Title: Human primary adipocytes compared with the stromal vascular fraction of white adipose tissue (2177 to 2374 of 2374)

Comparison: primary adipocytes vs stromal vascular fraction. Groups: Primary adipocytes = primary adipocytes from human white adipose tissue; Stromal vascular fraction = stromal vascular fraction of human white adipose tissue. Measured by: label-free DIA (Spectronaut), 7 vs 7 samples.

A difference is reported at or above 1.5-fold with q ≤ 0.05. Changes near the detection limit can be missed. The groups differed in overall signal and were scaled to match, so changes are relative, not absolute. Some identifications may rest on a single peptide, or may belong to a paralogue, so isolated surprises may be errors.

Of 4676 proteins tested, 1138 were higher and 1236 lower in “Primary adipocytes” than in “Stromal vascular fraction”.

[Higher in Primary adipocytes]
SYNJ2: 1.5-fold, 6/6 agree; GSTK1: 1.5-fold, 7/7 agree; HSPB1: 1.5-fold, 7/7 agree; GHITM: 1.5-fold, 7/7 agree; ENPP1: 1.5-fold, 7/7 agree; STAMBP: 1.5-fold, 7/7 agree; MRPL15: 1.5-fold, 7/7 agree; XPOT: 1.5-fold, 6/7 agree; PSMA1: 1.5-fold, 7/7 agree; TRAPPC1: 1.5-fold, 7/7 agree; PYM1: 1.5-fold, 6/7 agree; PSMC6: 1.5-fold, 7/7 agree; VPS29: 1.5-fold, 7/7 agree; KANK2: 1.5-fold, 7/7 agree; AKT1: 1.5-fold, 7/7 agree; RTN1: 1.5-fold, 7/7 agree; PELO: 1.5-fold, 7/7 agree; AK3: 1.5-fold, 7/7 agree.
SZRD1: 1.5-fold, 7/7 agree; NCOA7: 1.5-fold, 6/7 agree; TMEM167A: 1.5-fold, 7/7 agree; NME6: 1.5-fold, 7/7 agree; MKKS: 1.5-fold, 7/7 agree; SFXN1: 1.5-fold, 7/7 agree; IDH3A: 1.5-fold, 7/7 agree; METAP1D: 1.5-fold, 6/6 agree; VPS28: 1.5-fold, 7/7 agree; RAB22A: 1.5-fold, 7/7 agree; DPM3: 1.5-fold, 7/7 agree; COX7A2: 1.5-fold, 7/7 agree; SCAI: 1.5-fold, 6/6 agree; CRAT: 1.5-fold, 7/7 agree; RPL5: 1.5-fold, 6/7 agree; ATG12: 1.5-fold, 6/6 agree.

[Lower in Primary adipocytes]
NUP43: 1.7-fold, 5/5 agree; VAT1: 1.7-fold, 7/7 agree; VPS8: 1.7-fold, 7/7 agree; TRIP4: 1.7-fold, 5/5 agree; STAT6: 1.7-fold, 7/7 agree; BLOC1S1: 1.7-fold, 7/7 agree; CNOT1: 1.7-fold, 7/7 agree; TRIP12: 1.7-fold, 7/7 agree; NAMPT: 1.7-fold, 7/7 agree; MAP4K4: 1.7-fold, 7/7 agree; RDH11: 1.7-fold, 7/7 agree; TMED9: 1.7-fold, 7/7 agree; ANP32B: 1.7-fold, 7/7 agree; UVRAG: 1.7-fold, 6/6 agree; OSGEP: 1.7-fold, 7/7 agree; USP15: 1.7-fold, 7/7 agree; CLIC4: 1.7-fold, 7/7 agree; ACTB/ACTG1: 1.7-fold, 7/7 agree; CAP1: 1.7-fold, 7/7 agree; IFI35: 1.7-fold, 6/6 agree; RPS11: 1.7-fold, 7/7 agree; ADIPOQ: 1.7-fold, 7/7 agree; PRMT1: 1.7-fold, 7/7 agree; PLPP3: 1.7-fold, 7/7 agree.
GOLM2: 1.7-fold, 7/7 agree; RPL6: 1.7-fold, 7/7 agree; CAPZB: 1.7-fold, 7/7 agree; SCARB1: 1.7-fold, 7/7 agree; SLC30A9: 1.7-fold, 6/6 agree; MTMR3: 1.7-fold, 7/7 agree; CD2AP: 1.7-fold, 7/7 agree; VPS18: 1.7-fold, 6/6 agree; BNIP2: 1.7-fold, 7/7 agree; GAA: 1.7-fold, 6/7 agree; FIBP: 1.7-fold, 7/7 agree; SCRN1: 1.7-fold, 6/7 agree; PLXND1: 1.7-fold, 6/6 agree; CFL1: 1.7-fold, 7/7 agree; PPP3R1: 1.7-fold, 7/7 agree; STRN4: 1.7-fold, 7/7 agree; COL4A2: 1.7-fold, 7/7 agree; IPO9: 1.7-fold, 7/7 agree; BLOC1S6: 1.7-fold, 3/3 agree; DIP2A: 1.7-fold, 3/3 agree; METAP1: 1.7-fold, 7/7 agree; CPNE2: 1.7-fold, 7/7 agree; FKBP1A: 1.7-fold, 7/7 agree; POLR2J: 1.7-fold, 3/3 agree.
SON: 1.7-fold, 2/2 agree; MED23: 1.7-fold, 3/3 agree; CASP7: 1.7-fold, 3/3 agree; ATL1: 1.7-fold, 6/6 agree; SNX12: 1.7-fold, 7/7 agree; XPO4: 1.7-fold, 7/7 agree; ADPRH: 1.7-fold, 4/4 agree; WBP2: 1.7-fold, 7/7 agree; CD93: 1.7-fold, 2/2 agree; LAP3: 1.6-fold, 7/7 agree; CPNE1: 1.6-fold, 7/7 agree; MYL6: 1.6-fold, 7/7 agree; STXBP5: 1.6-fold, 5/6 agree; ZC3HAV1: 1.6-fold, 7/7 agree; RANBP10: 1.6-fold, 6/6 agree; CAPN2: 1.6-fold, 7/7 agree; ATG7: 1.6-fold, 7/7 agree; A1BG: 1.6-fold, 6/6 agree; TBC1D5: 1.6-fold, 7/7 agree; RNASEH2A: 1.6-fold, 4/4 agree; VPS35L: 1.6-fold, 7/7 agree; PDZD11: 1.6-fold, 3/3 agree; BTN3A3: 1.6-fold, 3/3 agree; PI4K2A: 1.6-fold, 7/7 agree.
YTHDF1: 1.6-fold, 7/7 agree; MRPS30: 1.6-fold, 5/5 agree; SPTBN2: 1.6-fold, 7/7 agree; DAGLB: 1.6-fold, 6/6 agree; PDCD10: 1.6-fold, 7/7 agree; CAPRIN1: 1.6-fold, 7/7 agree; GABARAPL2: 1.6-fold, 7/7 agree; YARS1: 1.6-fold, 7/7 agree; TM9SF3: 1.6-fold, 7/7 agree; RPS12: 1.6-fold, 7/7 agree; GNAI2: 1.6-fold, 7/7 agree; EPS15L1: 1.6-fold, 7/7 agree; LRMDA: 1.6-fold, 4/4 agree; CASP6: 1.6-fold, 5/6 agree; UBE2R2: 1.6-fold, 7/7 agree; CIAO1: 1.6-fold, 6/6 agree; RPS4Y1: 1.6-fold, 7/7 agree; FRYL: 1.6-fold, 7/7 agree; NPM1: 1.6-fold, 7/7 agree; GAPVD1: 1.6-fold, 7/7 agree; PA2G4: 1.6-fold, 7/7 agree; JPT1: 1.6-fold, 7/7 agree; UBA2: 1.6-fold, 7/7 agree; WASHC4: 1.6-fold, 7/7 agree.
LMF2: 1.6-fold, 7/7 agree; FLOT1: 1.6-fold, 7/7 agree; SNX2: 1.6-fold, 7/7 agree; REPS1: 1.6-fold, 6/6 agree; CUL4B: 1.6-fold, 6/6 agree; CAD: 1.6-fold, 7/7 agree; RACK1: 1.6-fold, 7/7 agree; MOGS: 1.6-fold, 7/7 agree; SH3GLB2: 1.6-fold, 7/7 agree; PTPA: 1.6-fold, 7/7 agree; IQSEC1: 1.6-fold, 7/7 agree; SNX9: 1.6-fold, 7/7 agree; DERA: 1.6-fold, 7/7 agree; RAB8B: 1.6-fold, 7/7 agree; MBNL1: 1.6-fold, 7/7 agree; PRPSAP1: 1.6-fold, 7/7 agree; SLK: 1.6-fold, 7/7 agree; TSPAN15: 1.6-fold, 7/7 agree; IP6K1: 1.6-fold, 7/7 agree; MOCS1: 1.6-fold, 5/6 agree; FRMD8: 1.6-fold, 5/5 agree; KIF2A: 1.6-fold, 7/7 agree; MCMBP: 1.6-fold, 4/4 agree; DBNL: 1.6-fold, 7/7 agree.
CSNK1A1: 1.6-fold, 7/7 agree; EIF3D: 1.6-fold, 7/7 agree; RPL13A: 1.6-fold, 7/7 agree; SETMAR: 1.6-fold, 6/7 agree; GK: 1.6-fold, 4/4 agree; ADSL: 1.5-fold, 7/7 agree; SLC30A1: 1.5-fold, 7/7 agree; TMED10: 1.5-fold, 7/7 agree; ASL: 1.5-fold, 7/7 agree; MYADM: 1.5-fold, 7/7 agree; CDC42: 1.5-fold, 7/7 agree; ATP6V1C1: 1.5-fold, 7/7 agree; IQGAP2: 1.5-fold, 7/7 agree; ERO1A: 1.5-fold, 7/7 agree; SHTN1: 1.5-fold, 6/7 agree; DNM2: 1.5-fold, 7/7 agree; PPM1G: 1.5-fold, 4/4 agree; NDUFB1: 1.5-fold, 7/7 agree; SEPTIN7: 1.5-fold, 7/7 agree; NRAS: 1.5-fold, 7/7 agree; RPL22: 1.5-fold, 7/7 agree; PUS1: 1.5-fold, 7/7 agree; PSAP: 1.5-fold, 7/7 agree; DNAJB11: 1.5-fold, 7/7 agree.
ANKRD13A: 1.5-fold, 5/5 agree; HTATSF1: 1.5-fold, 6/7 agree; STK38: 1.5-fold, 7/7 agree; NOP10: 1.5-fold, 7/7 agree; AAK1: 1.5-fold, 7/7 agree; USP39: 1.5-fold, 4/4 agree; COPZ1: 1.5-fold, 7/7 agree; ENY2: 1.5-fold, 7/7 agree; AP1M1: 1.5-fold, 7/7 agree; MSN: 1.5-fold, 6/7 agree; OSBPL8: 1.5-fold, 7/7 agree; ARHGEF17: 1.5-fold, 6/7 agree; CAPNS1: 1.5-fold, 7/7 agree; ABHD16A: 1.5-fold, 7/7 agree; DHX30: 1.5-fold, 7/7 agree; RPL7A: 1.5-fold, 7/7 agree; MYG1: 1.5-fold, 7/7 agree; TMEM35B: 1.5-fold, 6/6 agree; TMA7B/TMA7: 1.5-fold, 7/7 agree; ARF6: 1.5-fold, 7/7 agree.